# Elongation factor G, mitochondrial (Os03g0565500), Oryza sativa

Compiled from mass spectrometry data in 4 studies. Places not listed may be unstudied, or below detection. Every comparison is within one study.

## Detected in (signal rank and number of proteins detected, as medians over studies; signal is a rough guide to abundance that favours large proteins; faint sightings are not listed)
  leaf [no. 1900 of 6200 (3 studies, 1400 to 2100)]
  seedling [no. 2500 of 4200 (1 study)]

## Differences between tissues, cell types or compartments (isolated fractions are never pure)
  Oryza sativa | seed vs leaf | 4.3-fold lower (n=3)